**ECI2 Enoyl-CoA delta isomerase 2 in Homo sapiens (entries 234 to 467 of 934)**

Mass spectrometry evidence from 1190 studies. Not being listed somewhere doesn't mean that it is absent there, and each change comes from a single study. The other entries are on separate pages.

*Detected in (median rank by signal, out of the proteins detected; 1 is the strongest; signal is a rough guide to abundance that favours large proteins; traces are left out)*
- osteosarcoma cells; no. 1700 of 7100 (1 study)
- cardiac endothelial cells; no. 1900 of 8400 (1 study)
- HFFF2 cells (Homo sapiens with Human betaherpesvirus 5); no. 1700 of 6800 (1 study)
- head and neck squamous cell carcinoma tumor; no. 1900 of 9200 (1 study)
- skin tumor; no. 1600 of 6500 (1 study)
- LP-1 cells; no. 1800 of 8100 (1 study)
- H460 cells; no. 1400 of 4800 (2 studies, 1100 to 1700)
- adipose-derived stem cells; no. 1100 of 3100 (1 study)
- LNCaP-abl cells; no. 880 of 1900 (1 study)
- 22Rv1 cells; no. 1500 of 5100 (9 studies, middle half 880 to 1800)
- MFM223 and MDA-MB-231 cells; no. 1700 of 6900 (1 study)
- KMS-34 cells; no. 1400 of 4700 (1 study)
- podocytes; no. 1100 of 2700 (2 studies, 690 to 1400)
- stem cell-derived cerebral organoids; no. 1500 of 5600 (1 study)
- microglia; no. 1800 of 7200 (1 study)
- AsPC-1 cells; no. 1300 of 4000 (3 studies, 880 to 1500)
- iPS cells; no. 1300 of 3800 (4 studies, 1100 to 2300)
- A549-ACE2 cells; no. 1600 of 5700 (3 studies, 1500 to 2400)
- A549-hACE2 cells (Homo sapiens with Severe acute respiratory syndrome coronavirus 2); no. 1700 of 6700 (1 study)
- pancreatic cancer cells; no. 1600 of 6300 (3 studies, 310 to 3500)
- SF188 cells; no. 1100 of 2800 (1 study)
- embryonic stem cells; no. 1800 of 7100 (6 studies, 1500 to 2900)
- placenta; no. 830 of 1600 (1 study)
- A549-ACE2 cells (Homo sapiens with Severe acute respiratory syndrome coronavirus 2); no. 1600 of 5700 (3 studies, 1500 to 2100)
- NCI-H23 cells; no. 1600 of 6100 (2 studies, 1300 to 2000)
- foreskin fibroblasts; no. 1500 of 5100 (2 studies, 960 to 2000)
- TEX cells; no. 1700 of 6800 (1 study)
- fibroblasts; no. 1600 of 5700 (6 studies, 420 to 2800)
- hCMEC/D3 cells; no. 1600 of 5500 (2 studies, 1400 to 1800)
- stem cell-derived cardiomyocyte aggregates; no. 1300 of 4000 (1 study)
- ReN-derived astrocytes; no. 1000 of 2300 (1 study)
- SW480 and SW620 cells; no. 1300 of 3700 (1 study)
- LS180 cells; no. 2200 of 11000 (1 study)
- KARPAS-45 cells; no. 1200 of 3400 (1 study)
- iPSC-derived podocytes; no. 1200 of 3400 (1 study)
- liver endothelial cells; no. 2000 of 8400 (1 study)
- MDA-MB-415 cells; no. 1400 of 4000 (1 study)
- pancreatic duct-like organoids; no. 1500 of 5200 (2 studies, 1500 to 1600)
- Flp-In 293 cells; no. 1900 of 7700 (1 study)
- SUM159PT cells; no. 1600 of 5600 (5 studies, 1500 to 1800)
- MCF10A cells; no. 1600 of 5600 (9 studies, middle half 1400 to 1900)
- BT-20 cells; no. 1700 of 6000 (2 studies, 1000 to 2300)
- induced pluripotent stem cells; no. 1900 of 7700 (15 studies, middle half 1300 to 2200)
- naive T cells; no. 1600 of 5400 (1 study)
- SU-DIPGXIII cells; no. 1100 of 2600 (1 study)
- HEK293 Flp-In cells; no. 2000 of 8400 (1 study)
- SW1990 cells; no. 1800 of 7000 (1 study)
- blood outgrowth endothelial cells; no. 2000 of 8300 (1 study)
- gastric cancer cell lines; no. 1900 of 7500 (1 study)
- lentoid bodies; no. 2100 of 8700 (1 study)
- BEAS-2B cells; no. 1600 of 5100 (2 studies, 1500 to 1700)
- iPSC-derived endothelial cells; no. 1800 of 6700 (1 study)
- Huh7 cells (Homo sapiens with Severe acute respiratory syndrome coronavirus 2); no. 1700 of 5900 (2 studies, 1300 to 2100)
- cytotrophoblast progenitor cells; no. 1200 of 2900 (1 study)
- Patu-T cells; no. 1200 of 2800 (1 study)
- HEK293T cells; no. 1600 of 5400 (41 studies, middle half 1300 to 1900)
- astrocytes; no. 1700 of 5600 (1 study)
- HT-1080 cells; no. 1800 of 6600 (4 studies, 1200 to 2800)
- HFFF2 cells; no. 1800 of 6700 (1 study)
- UPMM2 cells; no. 1200 of 3000 (1 study)
- Huh7 cells; no. 1900 of 7300 (10 studies, middle half 1600 to 2300)
- C-28/I2 cells; no. 1400 of 3800 (1 study)
- bone marrow plasma cells; no. 1600 of 4900 (2 studies, 1400 to 1800)
- ileum; no. 1300 of 3500 (1 study)
- JJN-3 cells; no. 2100 of 8400 (1 study)
- Ewing sarcoma xenograft tumors (Homo sapiens with Mus musculus); no. 1700 of 5600 (1 study)
- iPSC-derived astrocytes; no. 1900 of 6800 (4 studies, 550 to 2900)
- A549 cells (Homo sapiens with Influenza A virus); no. 1900 of 7100 (4 studies, 590 to 2800)
- K029A cells; no. 1800 of 6300 (1 study)
- CD34+ hematopoietic stem/progenitor cells; no. 1900 of 7000 (1 study)
- Huh7 cells (Homo sapiens with SARS coronavirus); no. 1800 of 6500 (1 study)
- GP2d cells; no. 1800 of 6200 (1 study)
- HFF-1 cells (Homo sapiens with Human betaherpesvirus 5); no. 1600 of 5100 (1 study)
- colon mucosa; no. 1400 of 3700 (4 studies, 1200 to 1700)
- skin-derived mast cells; no. 1500 of 4100 (1 study)
- RD cells; no. 2000 of 7700 (2 studies, 1900 to 2200)
- umbilical vein endothelial cells; no. 1500 of 4100 (6 studies, 490 to 2400)
- A549 cells (Homo sapiens with Simian adenovirus Y25 with Severe acute respiratory syndrome coronavirus 2); no. 1800 of 6400 (1 study)
- colon goblet cells; no. 1900 of 6800 (1 study)
- pancreatic stroma; no. 1700 of 5300 (1 study)
- keratinocytes; no. 1500 of 4100 (6 studies, 1200 to 2300)
- CD34+ bone marrow cells; no. 1500 of 4100 (1 study)
- glioblastoma cells; no. 1600 of 5000 (6 studies, 1200 to 2800)
- olfactory bulb; no. 1200 of 2700 (1 study)
- GSC456 glioblastoma stem cells; no. 1900 of 7000 (1 study)
- T-ALL cells; no. 1600 of 4800 (2 studies, 1400 to 1800)
- placenta barrier model; no. 2000 of 7000 (1 study)
- fibroblasts (Homo sapiens with Human betaherpesvirus 5); no. 1900 of 6900 (1 study)
- gingival epithelial cells; no. 790 of 1100 (1 study)
- bile duct; no. 1600 of 4600 (1 study)
- NB4 cells; no. 1600 of 4900 (2 studies, 1500 to 1800)
- HCA2 fibroblasts; no. 1000 of 2000 (1 study)
- BJ-5ta cells; no. 1900 of 6400 (1 study)
- MD55A3 cells; no. 2100 of 7700 (1 study)
- SNU-C5 cells (Homo sapiens with Escherichia coli); no. 2300 of 9100 (1 study)
- anterior lens capsule; no. 1800 of 5500 (1 study)
- urothelial cells; no. 2100 of 7500 (1 study)
- thoracic aorta; no. 2000 of 6800 (1 study)
- UPMM3 cells; no. 1400 of 3200 (1 study)
- OECM-1 cells; no. 2000 of 6700 (1 study)
- low-grade serous ovarian carcinoma cell lines; no. 1800 of 5500 (1 study)
- liver microtissues; no. 870 of 1300 (1 study)
- RKO cells; no. 1700 of 5200 (7 studies, 1400 to 2400)
- MDA-MB-231-LM2 cells; no. 1800 of 5600 (1 study)
- hepatic progenitor cells; no. 1400 of 3400 (1 study)
- HAP1 cells; no. 2000 of 7000 (12 studies, middle half 1900 to 2700)
- JHOC-5 cells; no. 2000 of 6900 (2 studies, 1600 to 2400)
- acute myeloid leukemia cells; no. 1600 of 4300 (1 study)
- SNU-C5 cells; no. 2200 of 8000 (1 study)
- NCH82 cells; no. 1300 of 2600 (1 study)
- cultured cancer cells; no. 2200 of 8300 (1 study)
- Expi293F cells; no. 1400 of 3400 (1 study)
- AML blasts; no. 1900 of 5800 (2 studies, 1800 to 1900)
- pancreatic tumor; no. 2300 of 8200 (2 studies, 2100 to 2400)
- metastatic pancreatic ductal adenocarcinoma tumor; no. 2100 of 7000 (1 study)
- breast tumor; no. 1600 of 3900 (6 studies, 760 to 2700)
- D283 Med cells; no. 2400 of 9600 (1 study)
- MCF-7 cells; no. 2000 of 6600 (15 studies, middle half 1700 to 2700)
- LS174T cells; no. 1700 of 4700 (2 studies, 1700 to 1800)
- HMy2.C1R cells; no. 2200 of 7700 (1 study)
- urothelial cells (Homo sapiens with BK polyomavirus); no. 2200 of 7500 (1 study)
- bone marrow stromal stem cells; no. 1500 of 3700 (1 study)
- OVSAHO cells; no. 1800 of 5000 (1 study)
- CD4+CCR6+ T cells; no. 1800 of 5000 (1 study)
- ARPE-19 cells; no. 2000 of 6600 (2 studies, 1800 to 2300)
- astrocytes (Homo sapiens with Severe acute respiratory syndrome coronavirus 2); no. 1900 of 5600 (1 study)
- iPSC-derived microglia; no. 2000 of 6500 (3 studies, 1900 to 2500)
- A549 cells; no. 2000 of 6400 (23 studies, middle half 1900 to 2700)
- iPSC-derived neuronal cells; no. 2200 of 7600 (1 study)
- OCI-Ly1 cells; no. 2300 of 7900 (1 study)
- MM.1S cells; no. 1900 of 5600 (8 studies, middle half 1600 to 2700)
- bone marrow mesenchymal stromal cells; no. 1800 of 4800 (2 studies, 1600 to 1900)
- BT-549 cells; no. 2000 of 5900 (4 studies, 1400 to 2500)
- DLD-1 cells; no. 1900 of 5600 (6 studies, 1400 to 4400)
- MOLT-16 cells; no. 1500 of 3400 (1 study)
- esophagus; no. 1700 of 4600 (4 studies, 1200 to 3600)
- WI-38 cells; no. 1300 of 2500 (1 study)
- SK-MEL-239 cells; no. 1800 of 4700 (1 study)
- astrocytes (Homo sapiens with Human immunodeficiency virus 1 with Severe acute respiratory syndrome coronavirus 2); no. 1900 of 5600 (1 study)
- SQ20B cells; no. 1500 of 3200 (1 study)
- HFE145 cells; no. 1300 of 2400 (1 study)
- perirhinal cortex; no. 1800 of 4900 (1 study)
- stem cell-derived islets; no. 1800 of 4700 (1 study)
- UPMD2 cells; no. 1400 of 3200 (1 study)
- mitral valve; no. 1400 of 3000 (1 study)
- high-grade glioma; no. 1700 of 4600 (1 study)
- patient-derived glioblastoma cells; no. 1600 of 4100 (1 study)
- NCI-H1975 cells; no. 1900 of 5500 (2 studies, 1800 to 2100)
- BT12 cells; no. 1300 of 2400 (1 study)
- midbrain organoids; no. 2100 of 6300 (1 study)
- DAOY cells; no. 2000 of 5900 (2 studies, 1800 to 2200)
- Merkel cell carcinoma xenograft tumor (Homo sapiens with Mus musculus); no. 2700 of 11000 (1 study)
- peripheral blood leukemia cells; no. 2000 of 5600 (3 studies, 1900 to 2200)
- prefrontal cortex; no. 2400 of 8500 (1 study)
- Huh7 xenograft tumor (Homo sapiens with Mus musculus); no. 1700 of 4400 (1 study)
- semen; no. 1100 of 1800 (1 study)
- alveolar type 2 epithelial cells; no. 1300 of 2600 (1 study)
- iPSC-derived retinal pigment epithelium; no. 2300 of 7600 (1 study)
- KM12SM cells; no. 2200 of 6700 (1 study)
- diffuse intrinsic pontine glioma cells; no. 1300 of 2600 (1 study)
- SK-N-SH cells; no. 1500 of 3300 (1 study)
- endometrium; no. 1700 of 4000 (1 study)
- hTERT-BJ-5ta fibroblasts; no. 1300 of 2300 (1 study)
- dorsolateral prefrontal cortex; no. 1400 of 2800 (1 study)
- internal thoracic artery endothelial cells; no. 1500 of 3000 (1 study)
- IGROV1 cells; no. 1900 of 5200 (1 study)
- tumor pericytes; no. 2000 of 5600 (1 study)
- SET-2 cells; no. 2000 of 5900 (1 study)
- A1847 cells; no. 1800 of 4400 (1 study)
- teratoma; no. 1600 of 3400 (1 study)
- CuFi-5 cells; no. 1600 of 3700 (1 study)
- Caco-2 cells; no. 1900 of 4900 (6 studies, 960 to 4200)
- SGBS preadipocytes; no. 1400 of 2600 (1 study)
- exocrine pancreas parenchyma; no. 1300 of 2500 (1 study)
- HBEC3-KT cells; no. 1800 of 4600 (1 study)
- medulla oblongata; no. 1500 of 2900 (1 study)
- medulloblastoma; no. 2400 of 7700 (2 studies, 1500 to 3200)
- ME-1 cells; no. 2000 of 5800 (1 study)
- SK-N-SH cells (Homo sapiens with West Nile virus); no. 1500 of 3200 (1 study)
- KM12C cells; no. 2200 of 6800 (1 study)
- meninges; no. 1300 of 2400 (1 study)
- A-498 cells; no. 2300 of 7400 (1 study)
- SW480 cells; no. 2300 of 6900 (7 studies, 1300 to 2700)
- BLM cells; no. 2400 of 7700 (1 study)
- ovarian tumor; no. 2300 of 7300 (3 studies, 1300 to 2500)
- organotypic epidermis; no. 2200 of 6700 (1 study)
- CCRF-CEM cells; no. 1700 of 3600 (1 study)
- LNCaP AI cells; no. 2300 of 6700 (1 study)
- HaCaT cells; no. 1400 of 2500 (7 studies, 600 to 1600)
- LOUCY cells; no. 1700 of 3600 (1 study)
- SCC13 cells; no. 1800 of 4400 (1 study)
- ovary; no. 1700 of 3600 (2 studies, 1100 to 2200)
- brain organoids (Homo sapiens with Oropouche virus); no. 2000 of 5200 (1 study)
- DU145 cells; no. 2200 of 6200 (2 studies, 1800 to 2500)
- KURAMOCHI cells; no. 2000 of 5100 (1 study)
- HCT116 cells; no. 2100 of 5700 (29 studies, middle half 1700 to 2400)
- ACHN cells; no. 1600 of 3400 (1 study)
- THP-1 macrophages; no. 2100 of 5600 (3 studies, 1500 to 3600)
- MNT-1 cells; no. 2100 of 5800 (2 studies, 1900 to 2300)
- HFF-1 cells; no. 1900 of 4700 (4 studies, 1500 to 2500)
- QBI-293 cells; no. 2300 of 7000 (1 study)
- Kasumi-1 cells; no. 1900 of 4500 (3 studies, 1700 to 2600)
- NCI-H1568 cells; no. 2300 of 7200 (1 study)
- Ewing sarcoma cells; no. 2400 of 7300 (1 study)
- H4 cells; no. 2000 of 5100 (1 study)
- OMM2.5 cells; no. 1600 of 3400 (1 study)
- CD3+ T cells; no. 1600 of 3100 (1 study)
- cerebral cortex; no. 2100 of 5500 (4 studies, 1500 to 3100)
- frontal cortex; no. 1800 of 4100 (3 studies, 1400 to 2200)
- pancreatic islets; no. 1900 of 4700 (3 studies, 1800 to 2600)
- Caki-1 cells; no. 1600 of 3400 (1 study)
- placental villi; no. 1600 of 3200 (1 study)
- myotubes; no. 1400 of 2500 (3 studies, 1200 to 1500)
- hippocampus; no. 1800 of 4200 (3 studies, 1500 to 1800)
- colon; no. 1900 of 4400 (6 studies, 1400 to 2300)
- MRC-5 cells (Homo sapiens with Simian adenovirus Y25 with Severe acute respiratory syndrome coronavirus 2); no. 2200 of 5900 (1 study)
- synovial membrane; no. 2300 of 7000 (1 study)
- white matter; no. 2300 of 6900 (1 study)
- U2OS cells; no. 2100 of 5400 (17 studies, middle half 1700 to 2500)
- SK-MEL-147 cells; no. 2500 of 8000 (1 study)
- 1411H cells; no. 1300 of 2100 (1 study)
- BxPC-3 cells; no. 1600 of 3400 (2 studies)
- RC-K8 cells; no. 2500 of 7800 (1 study)
- adipose tissue mast cells; no. 1500 of 3000 (1 study)
- MKN45 cells; no. 1400 of 2400 (1 study)
- skin organoid epidermis; no. 2400 of 7100 (1 study)
- liver metastasis; no. 2400 of 7000 (1 study)
- VCaP cells; no. 2200 of 6300 (2 studies, 1700 to 2800)
- Panc-1 cells; no. 2300 of 6600 (5 studies, 1000 to 3600)
- KYSE-270 cells; no. 2600 of 8300 (1 study)
- MDA-MB-468 cells; no. 2300 of 6700 (3 studies, 1100 to 4100)
- P12-ICHIKAWA cells; no. 1700 of 3300 (1 study)
- trophoblast stem cells; no. 2100 of 5200 (2 studies, 1800 to 2400)
- PEO1 cells; no. 2300 of 6300 (1 study)